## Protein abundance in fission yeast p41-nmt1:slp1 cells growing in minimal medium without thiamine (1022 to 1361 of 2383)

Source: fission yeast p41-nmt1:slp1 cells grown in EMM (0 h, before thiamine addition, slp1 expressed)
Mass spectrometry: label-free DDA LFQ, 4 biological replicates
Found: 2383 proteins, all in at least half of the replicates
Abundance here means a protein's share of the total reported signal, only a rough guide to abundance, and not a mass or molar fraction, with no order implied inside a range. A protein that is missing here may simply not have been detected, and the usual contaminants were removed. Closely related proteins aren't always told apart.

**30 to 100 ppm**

| gene | description |
| --- | --- |
| aah3 | Alpha-amylase 3 |
| aat1 | Amino acid transporter 1 |
| aif1 | Apoptosis-inducing factor 1 |
| alg2 | Alpha-1,3/1,6-mannosyltransferase alg2 |
| alp11 | Cell polarity protein alp11 |
| alp13 | Chromatin modification-related protein eaf3 |
| alp5 | Actin-related protein 4 |
| apm1 | AP-1 complex subunit mu-1 |
| app1 | Protein app1 |
| arc1 | Actin-related protein 2/3 complex subunit 1 |
| aro7 | Chorismate mutase |
| arp5 | Actin-like protein arp5 |
| atp15 | Putative ATP synthase subunit epsilon, mitochondrial |
| atp20 | ATP synthase subunit g, mitochondrial |
| atp3 | ATP synthase subunit gamma, mitochondrial |
| ats1 | N-acetyltransferase ats1 |
| bem46 | Protein bem46 |
| bob1 | Probable prefoldin subunit 5 |
| bpl1 | Biotin--protein ligase |
| bqt4 | Bouquet formation protein 4 |
| bro1 | Vacuolar protein-sorting protein bro1 |
| bsu1 | Vitamin B6 transporter bsu1 |
| caf1 | Poly(A) ribonuclease pop2 |
| ccc2 | Copper-transporting ATPase ccc2 |
| ccr4 | CCR4-Not complex 3'-5'-exoribonuclease subunit Ccr4 |
| ccs1 | Superoxide dismutase 1 copper chaperone |
| cdc15 | Cell division control protein 15 |
| cdc2 | Cyclin-dependent kinase 1 |
| cdc42 | Cell division control protein 42 homolog |
| cgs1 | cAMP-dependent protein kinase regulatory subunit |
| cho1 | Phosphatidyl-N-methylethanolamine N-methyltransferase |
| chr4 | Chitin synthase regulatory factor 4 |
| ckb1 | Casein kinase II subunit beta |
| clr6 | Histone deacetylase clr6 |
| cmb1 | Cytosine-containing mismatch-binding protein 1 |
| cog8 | Conserved oligomeric Golgi complex subunit 8 |
| csx2 | Protein csx2 |
| cwf10 | Pre-mRNA-splicing factor cwf10 |
| cwh43 | Protein cwh43 |
| dbp8 | ATP-dependent RNA helicase dbp8 |
| dcp2 | mRNA decapping complex subunit 2 |
| dga1 | Diacylglycerol O-acyltransferase 1 |
| dim1 | Dimethyladenosine transferase |
| dlc1 | Dynein light chain Tctex-type |
| dnf2 | Phospholipid-transporting ATPase dnf2 |
| dre2 | Fe-S cluster assembly protein dre2 |
| dri1 | RNA-binding protein involved in heterochromatin assembly dri1 |
| drs1 | ATP-dependent RNA helicase drs1 |
| dus3 | tRNA-dihydrouridine(47) synthase [NAD(P)(+)] |
| ebp2 | Probable rRNA-processing protein ebp2 |
| ecm29 | Proteasome component ecm29 |
| efr3 | Protein efr3 |
| egt2 | Hercynylcysteine sulfoxide lyase |
| elp1 | Elongator complex protein 1 |
| elp3 | Elongator complex protein 3 |
| enp2 | Ribosome biogenesis protein enp2 homolog |
| ent1 | Epsin-1 |
| erb1 | Ribosome biogenesis protein erb1 |
| erg2 | C-8 sterol isomerase erg2 |
| erg7 | Lanosterol synthase erg7 |
| erg8 | Phosphomevalonate kinase |
| ero11 | ERO1-like protein 1 |
| ero12 | ERO1-like protein 2 |
| exg3 | Glucan 1,3-beta-glucosidase 3 |
| fmn1 | Riboflavin kinase |
| fol1 | Folic acid synthesis protein fol1 |
| ftp105 | Ubp5-interacting protein ftp105 |
| gas2 | 1,3-beta-glucanosyltransferase gas2 |
| gcn3 | Translation initiation factor eIF2B subunit alpha |
| gcv3 | Putative glycine cleavage system H protein, mitochondrial |
| ght2 | High-affinity glucose transporter ght2 |
| gma12 | Alpha-1,2-galactosyltransferase |
| gmf1 | Actin-depolymerizing factor gmf1 |
| gtb1 | Glucosidase 2 subunit beta |
| hrp1 | Chromodomain helicase hrp1 |
| hrp3 | Chromodomain helicase hrp3 |
| hsp3106 | Glutathione-independent glyoxalase DJ-1 |
| imp2 | Septation protein imp2 |
| inh1 | Putative ATPase inhibitor, mitochondrial |
| ish1 | Stress response protein ish1 |
| isp7 | Sexual differentiation process protein isp7 |
| isu1 | Iron sulfur cluster assembly protein 1, mitochondrial |
| kap114 | Importin subunit beta-5 |
| kri1 | Protein kri1 |
| los1 | Exportin-T |
| lsb5 | Protein lsb5 |
| lsd90 | Protein lsd90 |
| lsg1 | Large subunit GTPase 1 |
| lsm6 | LSM complex subunit lsm6 |
| mae1 | Malic acid transport protein |
| mal3 | Microtubule integrity protein mal3 |
| mas2 | Probable mitochondrial-processing peptidase subunit alpha |
| mcm4 | DNA replication licensing factor mcm4 |
| mcm7 | DNA replication licensing factor mcm7 |
| mef1 | Elongation factor G, mitochondrial |
| mmf2 | Protein mmf2, mitochondrial |
| mms19 | DNA repair/transcription protein mms19 |
| mot1 | TATA-binding protein-associated factor mot1 |
| mpc1 | Probable mitochondrial pyruvate carrier 1 |
| mpc2 | Probable mitochondrial pyruvate carrier 2 |
| mpr1 | Multistep phosphorelay regulator 1 |
| mug35 | Meiotically up-regulated gene 35 protein |
| mug58 | Uncharacterized kinase mug58 |
| myo52 | Myosin-52 |
| nhm1 | m7GpppX diphosphatase |
| nhp6 | Non-histone chromosomal protein 6 |
| noc3 | Nucleolar complex-associated protein 3 |
| nop10 | H/ACA ribonucleoprotein complex subunit nop10 |
| not2 | General negative regulator of transcription subunit 2 |
| not3 | General negative regulator of transcription subunit 3 |
| npp106 | Nucleoporin npp106 |
| nrd1 | Negative regulator of differentiation 1 |
| nsa1 | Ribosome biogenesis protein nsa1 |
| nsa2 | Ribosome biogenesis protein nsa2 |
| nudc | Nuclear movement protein nudc |
| nup124 | Nucleoporin nup124 |
| nup132 | Nucleoporin nup132 |
| nup146 | Nucleoporin nup146 |
| nup184 | Nucleoporin nup184 |
| ogm1 | Dolichyl-phosphate-mannose--protein mannosyltransferase 1 |
| osh3 | Oxysterol-binding protein homolog C23H4.01c |
| par1 | Serine/threonine-protein phosphatase 2A 56 kDa regulatory subunit delta 1 isoform |
| plb2 | Probable lysophospholipase 2 |
| pmr1 | Calcium-transporting ATPase 1 |
| pob1 | Protein pob1 |
| pol5 | rDNA transcriptional regulator pol5 |
| pom152 | Nucleoporin pom152 |
| ppk3 | Protein kinase domain-containing protein ppk3 |
| prp11 | Pre-mRNA-processing ATP-dependent RNA helicase prp11 |
| prp19 | Pre-mRNA-processing factor 19 |
| prw1 | RbAp48-related WD40 repeat-containing protein prw1 |
| psh3 | Secretory component protein psh3 |
| psm3 | Structural maintenance of chromosomes protein 3 |
| psp3 | Subtilase-type proteinase psp3 |
| ptl2 | Triacylglycerol lipase ptl2 |
| qcr10 | Cytochrome b-c1 complex subunit 10 |
| qcr6 | Cytochrome b-c1 complex subunit 6 |
| qtr2 | Queuine tRNA-ribosyltransferase accessory subunit 2 |
| rae1 | Poly(A)+ RNA export protein |
| ras1 | Ras-like protein 1 |
| rcl1 | rRNA processing protein rcl1 |
| rds1 | Protein rds1 |
| ret2 | Coatomer subunit delta |
| ret3 | Probable coatomer subunit zeta |
| rga7 | Probable Rho-GTPase-activating protein 7 |
| rhb1 | GTP-binding protein rhb1 |
| rho3 | GTP-binding protein rho3 |
| rib5 | Riboflavin synthase |
| rna14 | mRNA 3'-end-processing protein rna14 |
| rpa43 | DNA-directed RNA polymerase I subunit rpa43 |
| rpa49 | DNA-directed RNA polymerase I subunit rpa49 |
| rpb10 | DNA-directed RNA polymerases I, II, and III subunit RPABC5 |
| rpb5 | DNA-directed RNA polymerases I, II, and III subunit RPABC1 |
| rpc19 | DNA-directed RNA polymerases I and III subunit RPAC2 |
| rpc2 | DNA-directed RNA polymerase III subunit RPC2 |
| rpc82 | DNA-directed RNA polymerase III subunit rpc3 |
| rpn1302 | Proteasomal ubiquitin receptor ADRM1 homolog rpn1302 |
| rps1202 | Small ribosomal subunit protein eS12B |
| rqc1 | Ribosome quality control complex subunit 1 |
| rrp3 | ATP-dependent rRNA helicase rrp3 |
| rrp6 | Exosome complex exonuclease rrp6 |
| rrt2 | Diphthine methyltransferase |
| scs22 | Vesicle-associated membrane protein-associated protein scs22 |
| sdh3 | Succinate dehydrogenase cytochrome B subunit, mitochondrial |
| sds21 | Serine/threonine-protein phosphatase PP1-2 |
| sds22 | Protein phosphatase 1 regulatory subunit SDS22 |
| sec62 | Translocation protein sec62 |
| sec65 | Signal recognition particle sec65 subunit |
| sec66 | Translocation protein sec66 |
| sec67 | ER protein translocation subcomplex subunit sec67 |
| sec72 | ADP-ribosylation factor guanine nucleotide-exchange factor sec72 |
| sib1 | Hydroxamate-type ferrichrome siderophore peptide synthetase |
| sid2 | Serine/threonine-protein kinase sid2 |
| sim3 | NASP-related protein sim3 |
| sip1 | Pof6 interactor protein 1 |
| skb15 | Shk1 kinase-binding protein 15 |
| slt1 | Protein slt1 |
| smd1 | Small nuclear ribonucleoprotein Sm D1 |
| smd2 | Small nuclear ribonucleoprotein Sm D2 |
| sme1 | Small nuclear ribonucleoprotein E |
| smf1 | Small nuclear ribonucleoprotein F |
| snr1 | Small ribosomal subunit protein mS47 |
| SPAC105.02c | Ankyrin repeat-containing protein C105.02c |
| SPAC1071.05 | Histidine protein methyltransferase 1 |
| SPAC11D3.04c | Uncharacterized protein C11D3.04c |
| SPAC11D3.14c | Uncharacterized protein C11D3.14c |
| SPAC12B10.09 | Uncharacterized mitochondrial carrier C12B10.09 |
| SPAC1687.19c | Queuine tRNA-ribosyltransferase catalytic subunit |
| SPAC16C9.04c | Putative general negative regulator of transcription C16C9.04c |
| SPAC16E8.17c | Succinate--CoA ligase [ADP-forming] subunit alpha, mitochondrial |
| SPAC17C9.06 | SAM50-like protein SPAC17C9.06 |
| SPAC17G8.11c | Inositol phosphoceramide mannosyltransferase 3 |
| SPAC1F5.03c | Putative oxidoreductase C1F5.03c |
| SPAC1F7.11c | Uncharacterized transcriptional regulatory protein C1F7.11c |
| SPAC222.08c | Uncharacterized glutaminase C222.08c |
| SPAC22A12.10 | Uncharacterized CDP-alcohol phosphatidyltransferase class-I family protein C22A12.10 |
| SPAC23A1.14c | Uncharacterized trans-sulfuration enzyme C23A1.14c |
| SPAC23A1.17 | SH3 domain-containing protein C23A1.17 |
| SPAC23C4.09c | Uncharacterized protein C23C4.09c |
| SPAC2C4.04c | UPF0538 protein C2C4.04c |
| SPAC2E1P5.03 | Uncharacterized J domain-containing protein C2E1P5.03 |
| SPAC2F3.11 | Putative exopolyphosphatase |
| SPAC30D11.11 | Uncharacterized protein C30D11.11 |
| SPAC31A2.04c | Probable proteasome subunit beta type-4 |
| SPAC328.01c | Uncharacterized protein C328.01c |
| SPAC3F10.09 | 1-(5-phosphoribosyl)-5-[(5-phosphoribosylamino)methylideneamino] imidazole-4-carboxamide isomerase |
| SPAC3G9.05 | Uncharacterized protein C3G9.05 |
| SPAC3H1.02c | Uncharacterized protein C3H1.02c |
| SPAC3H8.07c | Probable prefoldin subunit 3 |
| SPAC4F10.09c | Uncharacterized protein C4F10.09c |
| SPAC4G8.07c | tRNA (uracil(54)-C(5))-methyltransferase |
| SPAC4G9.15 | Very-long-chain 3-oxoacyl-CoA reductase |
| SPAC513.07 | Putative uncharacterized oxidoreductase C513.07 |
| SPAC6C3.08 | Ankyrin repeat-containing protein C6C3.08 |
| SPAC6F6.11c | Putative pyridoxal kinase C6F6.11c |
| SPAC869.05c | Probable sulfate permease C869.05c |
| SPAC8E11.04c | Acyl-protein thioesterase 1 |
| SPAC8F11.08c | Uncharacterized protein C8F11.08c |
| SPAC977.12 | Probable L-asparaginase 2 |
| SPAPB1A10.06c | Putative ATP-dependent RNA helicase PB1A10.06c |
| SPAPB24D3.08c | Zinc-type alcohol dehydrogenase-like protein PB24D3.08c |
| SPAPJ696.02 | SH3 domain-containing protein PJ696.02 |
| SPBC115.03 | Uncharacterized oxidoreductase C115.03 |
| SPBC119.03 | Probable catechol O-methyltransferase 1 |
| SPBC11G11.07 | Uncharacterized protein C11G11.07 |
| SPBC12C2.03c | Uncharacterized FAD-binding protein C12C2.03c |
| SPBC1347.09 | Uncharacterized methyltransferase C1347.09 |
| SPBC13G1.09 | Uncharacterized protein C13G1.09 |
| SPBC1604.03c | Uncharacterized protein C1604.03c |
| SPBC16E9.09c | Uncharacterized membrane protein C16E9.09c |
| SPBC1709.19c | NifU-like protein C1709.19c |
| SPBC1711.05 | LisH domain-containing protein C1711.05 |
| SPBC1711.16 | Uncharacterized WD repeat-containing protein C17D11.16 |
| SPBC1718.04 | Uncharacterized acyltransferase C1718.04 |
| SPBC29A3.16 | Ribosome biogenesis regulatory protein homolog |
| SPBC2F12.05c | Oxysterol-binding protein homolog C2F12.05c |
| SPBC2G2.13c | Deoxycytidylate deaminase |
| SPBC365.16 | Uncharacterized membrane protein C365.16 |
| SPBC4F6.05c | L-type lectin-like domain-containing protein C4F6.05c |
| SPBC660.15 | Uncharacterized RNA-binding protein C660.15 |
| SPBC713.04c | Periodic tryptophan protein 2 homolog |
| SPBC83.16c | Inclusion body clearance protein IML2 |
| SPBC902.04 | Uncharacterized RNA-binding protein C902.04 |
| SPBC9B6.07 | Ribosomal RNA-processing protein 1 homolog |
| SPBC9B6.11c | Probable RNA exonuclease C9B6.11c |
| SPBP23A10.11c | Probable circularly permuted 1,3-beta-glucanase P23A10.11c YJL171C |
| SPBP35G2.12 | Uncharacterized Nudix hydrolase P35G2.12 |
| SPBP35G2.14 | Pumilio domain-containing protein P35G2.14 |
| SPBP4H10.12 | UPF0303 protein P4H10.12 |
| SPBP4H10.18c | Uncharacterized protein P4H10.18c |
| SPBP8B7.17c | Putative hydroxymethylpyrimidine/phosphomethylpyrimidine kinase 1 |
| SPBP8B7.29 | Putative aminodeoxychorismate synthase |
| SPCC1020.07 | Putative uncharacterized hydrolase C1020.07 |
| SPCC1393.13 | Damage-control phosphatase SPCC1393.13 |
| SPCC162.03 | Uncharacterized oxidoreductase C162.03 |
| SPCC1827.02c | Probable choline-phosphate cytidylyltransferase |
| SPCC1827.05c | Uncharacterized RNA-binding protein C1827.05c |
| SPCC23B6.04c | CRAL-TRIO domain-containing protein C23B6.04c |
| SPCC338.12 | Uncharacterized protein C338.12 |
| SPCC550.15c | Cytoplasmic 60S subunit biogenesis factor SPCC550.15c |
| SPCC594.02c | Uncharacterized protein C594.02c |
| SPCC613.03 | Uncharacterized calcium-binding protein C613.03 |
| SPCC622.14 | Uncharacterized protein C622.14 |
| SPCC63.14 | Uncharacterized protein C63.14 |
| SPCC663.13c | Uncharacterized N-acetyltransferase C663.13c |
| SPCC663.15c | Uncharacterized protein C663.15c |
| SPCC777.06c | Putative hydrolase C777.06c |
| SPCC830.10 | Inosine triphosphate pyrophosphatase |
| SPCPB16A4.05c | Uncharacterized urease accessory protein ureG-like |
| spd2 | S-phase delaying protein 2 |
| spe2 | S-adenosylmethionine decarboxylase proenzyme |
| spj1 | DnaJ-related protein spj1 |
| spm2 | Ubiquitin-conjugating enzyme spm2 |
| spn1 | Septin homolog spn1 |
| spn2 | Septin homolog spn2 |
| spo14 | Membrane glycoprotein spo14 |
| srk1 | Serine/threonine-protein kinase srk1 |
| srp102 | Signal recognition particle receptor subunit beta |
| ssa1 | Probable heat shock protein ssa1 |
| ssp2 | SNF1-like protein kinase ssp2 |
| ssr3 | SWI/SNF and RSC complexes subunit ssr3 |
| str1 | Siderophore iron transporter 1 |
| sts5 | Protein sts5 |
| sum2 | Protein sum2 |
| sur2 | Sphingolipid C4-hydroxylase sur2 |
| syb1 | Synaptobrevin homolog 1 |
| syo2 | Armadillo repeat protein involved in nucleocytoplasmic transport Syo2 |
| tad2 | tRNA-specific adenosine deaminase subunit tad2 |
| tea3 | Tip elongation aberrant protein 3 |
| tfs1 | Transcription elongation factor S-II |
| tif222 | Translation initiation factor eIF2B subunit beta |
| tif224 | Translation initiation factor eIF2B subunit delta |
| tif451 | Eukaryotic translation initiation factor 4E-1 |
| tim11 | ATP synthase subunit e, mitochondrial |
| tim13 | Mitochondrial import inner membrane translocase subunit tim13 |
| tim17 | Mitochondrial import inner membrane translocase subunit tim17 |
| tim21 | Mitochondrial import inner membrane translocase subunit tim21 |
| tim23 | Mitochondrial import inner membrane translocase subunit tim23 |
| tim54 | Mitochondrial import inner membrane translocase subunit tim54 |
| tim8 | Mitochondrial import inner membrane translocase subunit tim8 |
| tnr3 | Thiamine pyrophosphokinase |
| toa1 | Transcription initiation factor IIA large subunit |
| tom22 | Mitochondrial import receptor subunit tom22 |
| top2 | DNA topoisomerase 2 |
| tor2 | Serine/threonine-protein kinase tor2 |
| trm1 | tRNA (guanine(26)-N(2))-dimethyltransferase |
| trm4a | Multisite-specific tRNA:(cytosine-C(5))-methyltransferase trm4a |
| trm4b | Multisite-specific tRNA:(cytosine-C(5))-methyltransferase trm4b |
| trm732 | tRNA (32-2'-O)-methyltransferase regulator trm732 |
| trx2 | Thioredoxin-2, mitochondrial |
| tsr1 | Ribosome biogenesis protein tsr1 |
| tts1 | Tetra-spanning protein 1 |
| tum1 | Probable 3-mercaptopyruvate sulfurtransferase |
| tup12 | Transcriptional repressor tup12 |
| txl1 | Thioredoxin-like protein 1 |
| ubp14 | Ubiquitin carboxyl-terminal hydrolase 14 |
| ubp2 | Probable ubiquitin carboxyl-terminal hydrolase 2 |
| uch2 | Ubiquitin carboxyl-terminal hydrolase 2 |
| ufd2 | Ubiquitin conjugation factor E4 |
| upf1 | ATP-dependent helicase upf1 |
| ura2 | Probable dihydroorotase |
| urg3 | Protein urg3 |
| urk1 | Uridine kinase |
| uso1 | Intracellular protein transport protein uso1 |
| utp13 | Probable U3 small nucleolar RNA-associated protein 13 |
| utp15 | U3 small nucleolar RNA-associated protein 15 |
| utp22 | U3 small nucleolar RNA-associated protein 22 |
| utp4 | U3 small nucleolar RNA-associated protein 4 |
| utp5 | U3 small nucleolar RNA-associated protein 5 |
| utp7 | Probable U3 small nucleolar RNA-associated protein 7 |
| utr4 | Enolase-phosphatase E1 |
| vma10 | V-type proton ATPase subunit G |
| vma8 | V-type proton ATPase subunit D |
| vps35 | Vacuolar protein sorting-associated protein 35 |
| vps45 | Vacuolar protein sorting-associated protein 45 |
| wis1 | Protein kinase wis1 |
| xdj1 | DnaJ protein homolog xdj1 |
| ymc1 | Glutamate/glycine mitochondrial carrier ymc1 |
| yop1 | Protein yop1 |
| zhf1 | Zinc homeostasis factor 1 |